Title: CTHT_0060120 (Uncharacterized protein), Chaetomium thermophilum [G0SEY3]

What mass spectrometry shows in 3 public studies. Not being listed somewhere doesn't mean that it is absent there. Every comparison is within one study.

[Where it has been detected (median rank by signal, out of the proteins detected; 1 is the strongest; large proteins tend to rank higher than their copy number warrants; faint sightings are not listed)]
* mycelium	#1400 of 3700 (1 study)
* cultured cells	#2500 of 5000 (1 study)

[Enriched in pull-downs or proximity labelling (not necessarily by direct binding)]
* SND3-TwinStrep/CCDC47-FLAG pull-down vs wild-type control pull-down [anti-FLAG pull-downs from Chaetomium thermophilum membranes]: 4.7× (n=4)
* SND3-TwinStrep/CCDC47-FLAG pull-down vs wild-type control pull-down, both in the ribosome-pellet fraction [ribosome-pellet fraction of anti-FLAG pull-downs from Chaetomium thermophilum membranes]: 4.8× (n=4)